== CTNNBL1 (Beta-catenin-like protein 1) in Homo sapiens [Q8WYA6] (entries 1 to 265 of 796) ==

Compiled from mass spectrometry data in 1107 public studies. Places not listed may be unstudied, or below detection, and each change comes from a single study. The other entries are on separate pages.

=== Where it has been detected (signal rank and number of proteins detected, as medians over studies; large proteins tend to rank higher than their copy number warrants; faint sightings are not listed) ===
• lymphoma cell lines  #660 of 9100 (1 study)
• Flp-In 293 cells  #650 of 7700 (1 study)
• T2 cells  #540 of 4700 (1 study)
• KYSE-270 cells  #720 of 8300 (1 study)
• cancer cell lines  #670 of 6900 (2 studies, 560 to 780)
• neurons  #620 of 5800 (1 study)
• glioma stem cells  #690 of 7000 (3 studies, 520 to 3100)
• JJN-3 cells  #770 of 8400 (1 study)
• double-positive cells  #640 of 5800 (1 study)
• B cells  #600 of 4900 (2 studies, 250 to 940)
• HEK293 Flp-In cells  #790 of 8400 (1 study)
• OCI-Ly1 cells  #780 of 7900 (1 study)
• telencephalic organoids  #690 of 5900 (1 study)
• HSC-6 cells  #520 of 3200 (1 study)
• colorectal cancer organoids  #720 of 6300 (2 studies, 670 to 780)
• OVCAR-8 cells  #730 of 6000 (3 studies, 510 to 1200)
• MOLT-4 cells  #720 of 5600 (2 studies, 570 to 860)
• 293T cells (Homo sapiens with Severe acute respiratory syndrome coronavirus 2)  #840 of 7600 (1 study)
• HMy2.C1R cells  #850 of 7700 (1 study)
• T-ALL cells  #680 of 4800 (2 studies, 610 to 740)
• T-REx-293 cells  #850 of 7100 (2 studies, 730 to 970)
• NCI-H1568 cells  #860 of 7200 (1 study)
• K029A cells  #830 of 6600 (1 study)
• Ewing sarcoma xenograft tumors (Homo sapiens with Mus musculus)  #770 of 5600 (1 study)
• EGI-1 cells  #790 of 5800 (1 study)
• medulloblastoma tumor  #950 of 8300 (1 study)
• PeTa cells  #650 of 3700 (1 study)
• HMC3 cells  #960 of 8100 (2 studies, 390 to 1500)
• iPSC-derived neural cells  #980 of 8300 (1 study)
• KM12L4a cells  #840 of 5600 (1 study)
• TEX cells  #920 of 6800 (1 study)
• SNU-C5 cells (Homo sapiens with Escherichia coli)  #1100 of 9100 (1 study)
• Burkitt lymphoma tumor  #800 of 4900 (1 study)
• peripheral blood AML blasts  #870 of 5500 (1 study)
• WaGa cells (Homo sapiens with Merkel cell polyomavirus)  #760 of 4200 (1 study)
• KBM-7 cells  #1000 of 7500 (1 study)
• neural progenitor cells  #900 of 5700 (5 studies, 400 to 1500)
• NCI-H929 cells  #1100 of 8500 (1 study)
• SU.86.86 cells  #1100 of 7900 (1 study)
• SNU-423 cells  #980 of 6600 (1 study)
• MDA-MB-231-LM2 cells  #900 of 5600 (1 study)
• MEL202 R625G-DEG cells  #1100 of 7900 (1 study)
• SNU-C5 cells  #1100 of 8000 (1 study)
• RC-K8 cells  #1100 of 7800 (1 study)
• N/TERT-1 keratinocytes  #1000 of 6900 (1 study)
• fibroblasts (Homo sapiens with Human betaherpesvirus 5)  #1000 of 6900 (1 study)
• MEG-01 cells  #1100 of 7300 (2 studies, 340 to 1800)
• SET-2 cells  #960 of 5900 (1 study)
• H441 cells  #1100 of 7600 (3 studies, 860 to 1600)
• prostate cancer cells  #1200 of 8400 (2 studies, 1100 to 1200)
• UT-7 cells  #980 of 5900 (1 study)
• JeKo-1 cells  #950 of 5500 (1 study)
• OV81.2 cells  #1100 of 7200 (1 study)
• COR-L24 cells  #1200 of 8500 (1 study)
• NCI-H660 cells  #1300 of 9500 (1 study)
• KM12 cells  #970 of 5500 (2 studies, 340 to 1600)
• trophectoderm-like cells  #1200 of 8600 (1 study)
• iPSC-derived endothelial cells  #1100 of 6700 (1 study)
• SCC-25 cells  #750 of 3300 (1 study)
• pluripotent stem cells  #990 of 5600 (1 study)
• 1321N1 cells  #1400 of 11000 (1 study)
• LM2 cells  #1200 of 7400 (1 study)
• astrocytes (Homo sapiens with Human immunodeficiency virus 1 with Severe acute respiratory syndrome coronavirus 2)  #1000 of 5600 (1 study)
• NALM-6 cells  #1200 of 8100 (1 study)
• iPSC-derived neuronal cells  #1200 of 7600 (1 study)
• HAP1 cells  #1100 of 7000 (12 studies, middle half 1000 to 1400)
• U1 cells (Homo sapiens with Human immunodeficiency virus 1)  #1100 of 6400 (1 study)
• ventricular zone  #690 of 2600 (1 study)
• A375R cells  #1000 of 5600 (1 study)
• hESC-derived organoids  #1200 of 7200 (1 study)
• cultured cancer cells  #1300 of 8300 (1 study)
• SW620 cells  #1100 of 6500 (5 studies, 750 to 1500)
• SEM cells  #1300 of 8100 (1 study)
• Hep3B2.1-7 cells  #1100 of 6600 (1 study)
• Huh7 cells (Homo sapiens with SARS coronavirus)  #1100 of 6500 (1 study)
• pericytes (Homo sapiens with Severe acute respiratory syndrome coronavirus 2)  #1100 of 6500 (1 study)
• stem cell-derived islets  #980 of 4700 (1 study)
• 293T cells  #1000 of 5400 (2 studies, 830 to 1300)
• Jurkat cells  #1100 of 5600 (19 studies, middle half 890 to 1500)
• C-28/I2 cells  #900 of 3800 (1 study)
• CD4+ T cells  #1300 of 7700 (3 studies, 1100 to 1400)
• pericytes (Homo sapiens with Human immunodeficiency virus 1 with Severe acute respiratory syndrome coronavirus 2)  #1200 of 6500 (1 study)
• A549 cells (Homo sapiens with Human adenovirus C serotype 5)  #1100 of 5600 (1 study)
• NCI-H23 cells  #1100 of 5400 (2 studies, 880 to 1300)
• OECM-1 cells  #1200 of 6700 (1 study)
• SH-SY5Y cells  #1300 of 7300 (14 studies, middle half 1200 to 1700)
• BT-20 cells  #1200 of 6000 (2 studies)
• HaCaT cells (Homo sapiens with Human alphaherpesvirus 1)  #1100 of 5800 (1 study)
• brain endothelial cells  #1400 of 8500 (1 study)
• CD34+ bone marrow cells  #960 of 4100 (1 study)
• neural stem cells  #1400 of 8400 (2 studies, 1300 to 1500)
• LNCaP-abl cells  #660 of 1900 (1 study)
• OV231 cells  #1300 of 7200 (1 study)
• H1792 cells  #820 of 2900 (1 study)
• Caco-2 cells  #1000 of 4500 (7 studies, 720 to 2100)
• peripheral blood leukemia cells  #1200 of 5600 (3 studies, 920 to 1400)
• diffuse intrinsic pontine glioma cells  #790 of 2600 (1 study)
• skin tumor  #1200 of 6500 (1 study)
• endothelial colony forming cells  #1400 of 8300 (1 study)
• Kasumi-1 cells  #1000 of 4500 (3 studies, 930 to 1700)
• Huh7 cells (Homo sapiens with Severe acute respiratory syndrome coronavirus 2)  #1200 of 5900 (2 studies, 950 to 1400)
• dentate gyrus  #1100 of 4900 (1 study)
• 451Lu cells  #1000 of 4000 (1 study)
• Calu-3 cells  #1400 of 7400 (2 studies, 980 to 1700)
• astrocytes (Homo sapiens with Severe acute respiratory syndrome coronavirus 2)  #1200 of 5600 (1 study)
• AC16 cells  #1300 of 6500 (2 studies)
• Caco-2 cells (Homo sapiens with Severe acute respiratory syndrome coronavirus 2)  #1100 of 5100 (4 studies, 950 to 1500)
• mobilized peripheral blood CD34+ cells  #1500 of 8300 (1 study)
• H1299 cells  #1400 of 7300 (3 studies, 960 to 1800)
• OSU-CLL cells  #470 of 840 (1 study)
• MAST109 cells  #1500 of 8700 (1 study)
• SW480 cells  #1300 of 6700 (8 studies, middle half 1100 to 2000)
• CD8+ T cells  #880 of 2900 (1 study)
• MKL-1 cells (Homo sapiens with Merkel cell polyomavirus)  #1000 of 3900 (1 study)
• cancer-associated fibroblasts  #1300 of 6700 (2 studies, 1200 to 1500)
• cortical plate  #840 of 2600 (1 study)
• MD55A3 cells  #1400 of 7700 (1 study)
• iPSC-derived cardiac cells  #1400 of 6800 (1 study)
• lentoid bodies  #1500 of 8700 (1 study)
• HUVEC  #1300 of 6500 (5 studies, 1200 to 2400)
• LM3 cells  #1200 of 5300 (1 study)
• dermal microvascular endothelial cells  #1400 of 6700 (2 studies, 1300 to 1400)
• CD34+ hematopoietic stem/progenitor cells  #1400 of 7000 (1 study)
• Mast97 cells  #1600 of 8700 (1 study)
• kidney endothelial cells  #1500 of 8500 (1 study)
• NLF cells  #1000 of 3600 (1 study)
• IMR-32 cells  #940 of 3200 (1 study)
• induced pluripotent stem cells  #1400 of 7300 (18 studies, middle half 1200 to 1900)
• tumor pericytes  #1300 of 5600 (1 study)
• SUP-T1 cells  #940 of 3100 (1 study)
• CCRF-CEM cells  #1000 of 3600 (1 study)
• lung endothelial cells  #1600 of 8500 (1 study)
• urothelial cells (Homo sapiens with BK polyomavirus)  #1500 of 7500 (1 study)
• HEL cells  #1200 of 5500 (1 study)
• OVCAR-3 cells  #1600 of 8700 (2 studies, 1300 to 1900)
• Calu-3 cells (Homo sapiens with Severe acute respiratory syndrome coronavirus 2)  #1500 of 7400 (4 studies, 900 to 2300)
• T47D cells  #1100 of 4300 (8 studies, middle half 970 to 1200)
• cervical squamous cell carcinoma cells  #1400 of 6300 (1 study)
• HFFF2 cells (Homo sapiens with Human betaherpesvirus 5)  #1400 of 6800 (1 study)
• BPH1 cells  #680 of 1600 (1 study)
• LP-1 cells  #1600 of 8100 (1 study)
• A549-ACE2 cells  #1300 of 5700 (3 studies, 930 to 2800)
• HFFF-TERT fibroblasts (Homo sapiens with Human betaherpesvirus 5)  #1400 of 7000 (2 studies, 1300 to 1600)
• QBI-293 cells  #1400 of 7000 (1 study)
• CD4+CCR6+ T cells  #1200 of 5000 (1 study)
• RKO cells  #1300 of 5200 (9 studies, middle half 1200 to 1600)
• KCNR cells  #1600 of 8700 (1 study)
• acute myeloid leukemia cells  #1100 of 4300 (1 study)
• medulloblastoma  #1500 of 7700 (2 studies, 920 to 2200)
• urothelial cells  #1500 of 7500 (1 study)
• pericytes  #1400 of 6500 (1 study)
• peripheral blood leukocytes  #1100 of 4100 (1 study)
• HT-29 cells  #1500 of 7100 (6 studies, 1000 to 2300)
• GSC456 glioblastoma stem cells  #1500 of 7000 (1 study)
• RD cells  #1600 of 7700 (2 studies, 1500 to 1600)
• LOUCY cells  #1100 of 3600 (1 study)
• gastric cancer cell lines  #1500 of 7500 (1 study)
• metastatic pancreatic ductal adenocarcinoma tumor  #1500 of 7000 (1 study)
• MNT-1 cells  #1400 of 5800 (2 studies)
• HPB-ALL cells  #1000 of 3200 (1 study)
• EA.hy926 cells  #1600 of 7900 (2 studies, 1300 to 1900)
• patient-derived tumoroids  #1500 of 6600 (1 study)
• HEK293T cells  #1300 of 5500 (42 studies, middle half 970 to 1800)
• cardiac endothelial cells  #1700 of 8400 (1 study)
• liver endothelial cells  #1700 of 8400 (1 study)
• PSN1 cells  #1700 of 8900 (1 study)
• mammary epithelial and breast cancer cell lines  #1200 of 4300 (1 study)
• BT-549 cells  #1400 of 5900 (4 studies, 1300 to 2300)
• Huh7 cells (Homo sapiens with MERS coronavirus)  #1500 of 6900 (1 study)
• NBL-S cells  #1100 of 3900 (1 study)
• HEL92.1.7 cells  #1400 of 5800 (1 study)
• P12-ICHIKAWA cells  #1100 of 3300 (1 study)
• HEK293A cells  #1200 of 4400 (1 study)
• NB4 cells  #1300 of 4900 (2 studies, 1100 to 1500)
• A2780 cells  #1600 of 7300 (3 studies, 1400 to 2000)
• induced neurons  #1500 of 6700 (4 studies, 410 to 3100)
• Huh1 cells  #1400 of 5900 (2 studies, 1300 to 1600)
• SW1990 cells  #1600 of 7000 (1 study)
• Expi293F cells  #1100 of 3400 (1 study)
• A549-ACE2 cells (Homo sapiens with Severe acute respiratory syndrome coronavirus 2)  #1400 of 5700 (3 studies, 880 to 3000)
• HPNE cells  #1300 of 4900 (1 study)
• ME-1 cells  #1400 of 5800 (1 study)
• A375 cells  #1400 of 5900 (14 studies, middle half 1200 to 1500)
• PEER cells  #1100 of 3400 (1 study)
• D283 Med cells  #1800 of 9600 (1 study)
• A431 cells  #1500 of 6200 (4 studies, 1200 to 2000)
• HUVEC-CS cells  #1500 of 5900 (1 study)
• KARPAS-45 cells  #1100 of 3400 (1 study)
• cerebral organoids  #1500 of 6100 (7 studies, 1000 to 2800)
• iPSC-derived astrocytes (Homo sapiens with JC polyomavirus)  #1600 of 7600 (1 study)
• A673 cells  #1500 of 5900 (2 studies, 1100 to 1800)
• OVSAHO cells  #1300 of 5000 (1 study)
• MDA-MB-415 cells  #1200 of 4000 (1 study)
• MIA PaCa-2 cells  #1400 of 5600 (10 studies, middle half 1300 to 1700)
• Panc 10.05 cells  #1400 of 5500 (1 study)
• valve interstitial cells  #1700 of 7600 (1 study)
• iPSC-derived retinal pigment epithelium  #1700 of 7600 (1 study)
• HepG2 cells  #1500 of 6000 (20 studies, middle half 1000 to 1800)
• embryoid bodies  #1600 of 7200 (1 study)
• T24 cells  #1500 of 5700 (3 studies, 1000 to 1800)
• articular chondrocytes  #1600 of 7200 (1 study)
• cortical organoids  #1300 of 4900 (4 studies, 1200 to 2900)
• urothelial tumoroids  #1200 of 3800 (1 study)
• U2OS cells  #1300 of 4800 (20 studies, middle half 1100 to 1600)
• LX-2 cells  #1600 of 7300 (2 studies, 1300 to 2000)
• osteosarcoma cells  #1600 of 7100 (1 study)
• GP2d cells  #1500 of 6200 (1 study)
• leukemic stem/progenitor cells  #1700 of 7800 (1 study)
• MelJuSo cells  #1400 of 5000 (2 studies, 1200 to 1600)
• blastocyst  #1500 of 5800 (1 study)
• memory T cells  #1500 of 5500 (1 study)
• H4 cells  #1400 of 5100 (1 study)
• testis  #1500 of 5700 (1 study)
• fibroblasts (Homo sapiens with Murine respirovirus)  #1700 of 7300 (1 study)
• embryonic stem cells  #1700 of 7100 (6 studies, 940 to 3100)
• SK-MEL-147 cells  #1800 of 8000 (1 study)
• A549 cells  #1600 of 6300 (26 studies, middle half 1300 to 1800)
• LS1034 cells  #1800 of 7900 (1 study)
• neural stem cell spheroids  #1000 of 2600 (1 study)
• vertebra bone marrow  #1500 of 5400 (1 study)
• KM12SM cells  #1600 of 6700 (1 study)
• blood outgrowth endothelial cells  #1800 of 8300 (1 study)
• SF188 cells  #1000 of 2800 (1 study)
• SCaBER cells  #1500 of 5400 (1 study)
• Huh7 cells  #1700 of 7200 (11 studies, middle half 1300 to 2400)
• SUM159PT cells  #1500 of 5600 (5 studies, 1200 to 3500)
• KM12C cells  #1600 of 6800 (1 study)
• naive T cells  #1500 of 5400 (1 study)
• pelvis bone marrow  #1500 of 5500 (1 study)
• Panc-1 cells  #1600 of 6600 (5 studies, 1100 to 2300)
• SW1463 cells  #1900 of 8600 (1 study)
• luminal progenitor cells  #1500 of 5800 (1 study)
• AMO-1 cells  #1300 of 3900 (2 studies, 970 to 1600)
• Ishikawa cells  #1500 of 5400 (2 studies, 1400 to 1500)
• UM-UC-3 cells  #1300 of 4100 (2 studies, 1100 to 1500)
• BT-474 cells  #1500 of 5800 (4 studies, 1300 to 1800)
• LS180 cells  #2100 of 11000 (1 study)
• OMM2.3 cells  #1200 of 3300 (1 study)
• lymphoblastoid cells  #1200 of 3600 (2 studies, 1000 to 1400)
• ALL-SIL cells  #1200 of 3300 (1 study)
• fibroblasts (Homo sapiens with human cytomegalovirus)  #1700 of 6600 (1 study)
• HaCaT cells  #1400 of 4900 (6 studies, 1100 to 1800)
• HSB-2 cells  #1200 of 3300 (1 study)
• SeAx cells  #1200 of 3500 (1 study)
• HCCLM3 cells  #1600 of 5800 (1 study)
• SK-N-BE(2) cells (Homo sapiens with Human alphaherpesvirus 3)  #1500 of 5600 (1 study)
• HLE-B3 cells  #1400 of 4600 (1 study)
• spleen  #1200 of 3200 (1 study)
• kidney tubular epithelial cells  #2000 of 9200 (1 study)
• tonsil  #1500 of 5000 (1 study)
• LN-229 cells  #920 of 2000 (2 studies, 530 to 1300)
• KMS-34 cells  #1400 of 4700 (1 study)
• MCF10A cells  #1600 of 6000 (8 studies, middle half 1500 to 1900)
• glioblastoma cells  #1700 of 6400 (5 studies, 1300 to 3200)
• aortic endothelial cells  #1600 of 6100 (2 studies, 1500 to 1800)
• TT cells  #1900 of 8100 (1 study)
• EBC-1 cells  #1500 of 5000 (2 studies, 950 to 2000)
• renal proximal tubular epithelial cells (Homo sapiens with BK polyomavirus)  #1800 of 7500 (1 study)
• H1688 cells  #980 of 2200 (1 study)
• BLM cells  #1900 of 7700 (1 study)
• giant cell tumor of bone cells  #1800 of 7000 (1 study)
• AGS cells  #1500 of 5300 (3 studies, 1500 to 1800)
• iPSC-derived microglia  #1700 of 6500 (3 studies, 1600 to 2600)
• iPSC-derived myoblasts  #1600 of 5700 (1 study)
• low-grade serous ovarian cancer cells  #1200 of 3400 (1 study)